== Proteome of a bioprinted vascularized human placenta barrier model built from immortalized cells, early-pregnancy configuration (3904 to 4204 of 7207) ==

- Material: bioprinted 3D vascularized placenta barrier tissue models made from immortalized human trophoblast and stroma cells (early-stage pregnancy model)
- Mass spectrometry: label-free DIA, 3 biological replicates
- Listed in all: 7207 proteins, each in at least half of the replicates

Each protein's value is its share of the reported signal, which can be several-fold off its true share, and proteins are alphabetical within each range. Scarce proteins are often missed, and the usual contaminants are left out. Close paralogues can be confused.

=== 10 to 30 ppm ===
- ABCB7
- ACSS1
- ADGRE5
- ADISSP
- AFAP1L1
- AGTRAP
- AKAP8L
- AKT2
- AKTIP
- ALG3
- AMFR
- ANKRD50
- ARFRP1
- ARHGEF18
- ARHGEF6
- ARID4A
- ARMC6
- ASS1
- ATP11C
- ATP8B1
- B4GAT1
- BAK1
- BANF1
- BCAS2
- BDH1
- BID
- BMX
- BPGM
- BRI3BP
- BST1
- BUB1B
- C1QTNF6
- C2CD5
- CA9
- CAB39L
- CAMLG
- CAPN6
- CBR3
- CCDC127
- CD63
- CDC40
- CDC42BPG
- CDK12
- CDKN2AIP
- CHCHD3
- CHMP7
- CLDND1
- CNOT3
- CNOT6L
- COA3
- COL17A1
- COMMD3
- CPN1
- CRIM1
- CSRP2
- CTBS
- DAPK1
- DDHD2
- DDX10
- DENR
- DIS3L2
- DNAJB12
- DNAJC16
- DNAJC9
- DPF2
- DUS3L
- DUSP12
- DYM
- DYNC2I2
- DYNLT3
- ECSCR
- EFNB1
- EFR3A
- EHD3
- EIF1AX
- ELOVL5
- EPB41L5
- EPG5
- ERCC6
- ERVH48-1
- ESAM
- ESF1
- F13A1
- FAM83D
- FAR1
- FBXL20
- FGFR2
- FMR1
- FN3KRP
- FNTB
- FRMD8
- GALNT4
- GATAD2A
- GATB
- GCFC2
- GLRX
- GMPR
- GOSR1
- GPAT3
- GPN1
- GSTT1
- GTF3C2
- H2AC21
- HAUS6
- HERC1
- HLA-E
- HPGD
- HSDL1
- HSPA6
- IDUA
- IMPA2
- IMPACT
- INTS6
- INTS7
- ITGB6
- ITPKC
- JPT1
- KANK1
- KIF1C
- KIN
- KMT2D
- KRAS
- L1CAM
- LCLAT1
- LIG4
- LIMD1
- LIMK2
- LPIN1
- LRCH1
- LSM14A
- LUC7L
- MAEA
- MAIP1
- MAP1A
- MARK3
- MAST4
- MDC1
- MED20
- MFSD1
- MICU1
- MIER1
- MMAB
- MMP12
- MOCS2
- MPP1
- MRPL15
- MRPL2
- MRPL22
- MRPL47
- MRPS18B
- MRPS24
- MRPS26
- MRPS34
- MSTO1
- MT-ND4
- MTCL2
- MTHFD2
- MTHFS
- MTX2
- MYO10
- NADK2
- NAXD
- NCK2
- NDUFA8
- NDUFB9
- NDUFS8
- NEK6
- NGLY1
- NLE1
- NMT2
- NOL9
- NPR3
- NUDT16
- NUP35
- OTULINL
- P2RX4
- PAPPA
- PARP9
- PCIF1
- PDK1
- PEX6
- PFDN5
- PFDN6
- PHPT1
- PLEKHA1
- PLEKHF2
- PLEKHO2
- PMS1
- PNO1
- PPP4R2
- PREPL
- PREX1
- PRKAA2
- PRKAG2
- PRKCZ
- PRORP
- PSMB8
- PSMB9
- PSMD9
- PTPN3
- PTPN6
- RAB24
- RAB31
- RAB43
- RABEP2
- RABL3
- RARS2
- RB1CC1
- RBL1
- RBM15
- RIPK2
- RNF123
- RPS4Y1
- RPS6KB1
- RSF1
- RTL8C
- RUFY2
- S100A14
- SAG
- SBF1
- SCIN
- SCRN3
- SDSL
- SELENOF
- SELENOH
- SELENOT
- SEPTIN3
- SH2D4A
- SIGLEC6
- SIRT5
- SLC12A7
- SLC1A4
- SLC25A17
- SLC25A19
- SLC38A10
- SLC43A3
- SLC7A1
- SLC7A2
- SLC7A6
- SMAD2
- SMARCA4
- SMARCE1
- SMPDL3A
- SNRPB2
- SORBS3
- SPAG1
- SPATS2L
- SPRYD4
- SRSF9
- ST3GAL4
- ST6GALNAC3
- STAB1
- STARD3NL
- TAOK1
- TARBP1
- TBC1D10B
- TBL1XR1
- TCF25
- TDRKH
- TEAD3
- TGFBR1
- TGFBR3
- TIE1
- TIMM13
- TIMM17B
- TIMM22
- TINAGL1
- TLE3
- TMEM160
- TMEM40
- TMEM63A
- TSC22D2
- TSEN34
- TSPAN15
- TTC19
- TXLNA
- TXNDC9
- UBE2C
- UBE2V1
- UCK2
- UCKL1
- UGT8
- UQCC1
- UQCRB
- USP22
- UTP15
- VAMP5
- VCAM1
- VNN1
- VTI1A
- VTI1B
- WDR54
- WDR7
- XIAP
- XYLT2
- YTHDC2
- ZDHHC13
- ZFYVE1
- ZNF598
- ZNFX1
- ZPR1